# Ass1 (Argininosuccinate synthase), Rattus norvegicus

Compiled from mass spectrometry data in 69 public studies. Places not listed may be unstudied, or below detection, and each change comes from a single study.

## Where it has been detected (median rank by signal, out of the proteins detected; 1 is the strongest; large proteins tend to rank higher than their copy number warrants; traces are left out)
primary hepatocytes	#8 of 2200 (1 study)
liver	#12 of 3000 (14 studies, middle half 9 to 19)
kidney	#20 of 4000 (6 studies, 11 to 53)
kidney tubules	#47 of 5900 (1 study)
ovary	#47 of 2400 (1 study)
liver microtissues	#46 of 880 (1 study)
urine	#93 of 1900 (1 study)
glomerulus	#170 of 6200 (1 study)
testis	#180 of 3000 (4 studies, 100 to 320)
muscle	#200 of 1400 (1 study)
thymus	#380 of 3800 (1 study)
PC12 cells	#660 of 3900 (1 study)
nucleus accumbens	#860 of 5900 (2 studies, 720 to 1000)
lateral septum	#840 of 3800 (1 study)
biotube graft	#570 of 1600 (1 study)
C6 cells	#420 of 770 (1 study)
cardiomyocytes	#970 of 4000 (1 study)
INS-1E cells	#1200 of 6300 (2 studies, 810 to 1600)
trigeminal ganglion	#1100 of 4800 (1 study)
bronchoalveolar lavage fluid	#580 of 1100 (1 study)
medial amygdala	#1200 of 4500 (1 study)
lung	#1300 of 5100 (3 studies, 950 to 1300)
frontal cortex	#1400 of 5800 (2 studies, 1200 to 1600)
skin	#530 of 780 (1 study)
cultured neuronal cells	#1500 of 6300 (1 study)
brain	#1300 of 3400 (6 studies, 930 to 2000)
neurointermediate lobe of pituitary	#2000 of 7400 (2 studies, 1800 to 2200)
spinal cord	#1800 of 5500 (4 studies, 1300 to 2100)
cochlea	#1100 of 2000 (1 study)
hippocampus	#1700 of 4400 (7 studies, 1200 to 3600)
right ventricle	#1900 of 5300 (1 study)
submandibular gland	#1900 of 4700 (1 study)
neocortex	#1700 of 3300 (1 study)
cerebellar white matter	#2300 of 4900 (1 study)
medial prefrontal cortex	#2300 of 4500 (1 study)
R28 cells	#2700 of 4200 (1 study)
atrial cardiomyocytes	#2800 of 4400 (1 study)
heart primordium	#5000 of 7200 (1 study)

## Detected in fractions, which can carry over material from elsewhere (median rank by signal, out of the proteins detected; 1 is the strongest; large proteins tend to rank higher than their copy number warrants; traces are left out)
outer renal cortex, depleted of abundant proteins	#18 of 1500 (1 study)
juxtamedullary renal cortex, depleted of abundant proteins	#40 of 1500 (1 study)
primary hepatocytes, culture medium	#67 of 720 (1 study)
INS-1E cells, cytoplasm	#380 of 6800 (1 study)
liver, microsomes	#390 of 5400 (1 study)
frontal cortex, synaptosomes	#1900 of 6700 (1 study)

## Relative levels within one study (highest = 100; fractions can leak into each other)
liver 100, kidney 58, testis 10, lung 2, down to spleen 1
kidney 100, testis 13, lung 3, skeletal muscle 1
angiotumoroids 100, microvascular fragment spheroids 41
fractions of INS-1E cells: cytoplasm 100, whole 32, membranes 2, nucleus 2

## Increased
angiotumoroid (tumor cells plus microvascular fragments) vs tumor cell spheroid, in angiotumoroids of primary rat breast tumor cells co-cultured with adipose-derived microvascular fragments in low-attachment culture vs spheroids of primary rat breast tumor cells grown in low-attachment culture: quantified only in Angiotumoroid (n=4)
angiotumoroid (tumor cells plus microvascular fragments) vs microvascular fragment spheroid, in angiotumoroids of primary rat breast tumor cells co-cultured with adipose-derived microvascular fragments in low-attachment culture vs spheroids of rat adipose-derived microvascular fragments grown in low-attachment culture: 2.5× (n=4)
bile acid diet (1% w/w, 10 days) vs control diet, in colonic epithelial cells isolated from male Wistar Munich rats: 1.3× (n=5)
1 day of differentiation vs undifferentiated myoblasts, in membrane-enriched fraction of rat L6 myoblast cell line differentiated into myotubes: 3.6× (n=3)
Tbx18 transduction vs GFP transduction, in neonatal rat ventricular myocytes in culture: 2.4× (n=5)

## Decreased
18-month tumor vs age-matched untreated control, in mitochondria isolated from liver of Fisher 344 rats: quantified only in control 18 mo (n=3)

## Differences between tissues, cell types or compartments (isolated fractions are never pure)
synaptic vesicle fraction vs synaptosome fraction, in Rattus norvegicus brain: 11× higher (n=3)
brain vs liver, in Rattus norvegicus: 43× lower (n=3)
defect callus with scaffold vs contralateral bone, non-diabetic rats, 21 days, in femoral bone tissue of rats: 1.9× lower (n=4)
defect callus with scaffold vs contralateral bone, diabetic rats, 21 days, in femoral bone tissue of rats: 2.1× lower (n=4)
cytoplasm vs total lysate, in Rattus norvegicus INS-1E cells: 2.4× higher (n=3)
membrane fraction vs total lysate, in Rattus norvegicus INS-1E cells: 20× lower (n=3)
nucleus vs total lysate, in Rattus norvegicus INS-1E cells: 19× lower (n=3)
kidney vs lung, in Rattus norvegicus: 36× higher (n=8, technical repeats)
tubules vs glomeruli, after ex vivo perifusion, in Rattus norvegicus: 5.3× higher (n=3)
liver vs brain, in Rattus norvegicus: 150× higher (n=8, technical repeats)
lung vs kidney, in Rattus norvegicus: 39× lower (n=4)
skeletal muscle vs liver, both fresh frozen, in Rattus norvegicus: 4.8× lower (n=4)
leg muscle vs kidney, in Rattus norvegicus: 87× lower (n=4)
testis vs liver, both fresh frozen, in Rattus norvegicus: 11× lower (n=4)
testis vs kidney, in Rattus norvegicus: 7.2× lower (n=4)
testis vs liver, in Rattus norvegicus: 6.3× lower (n=3)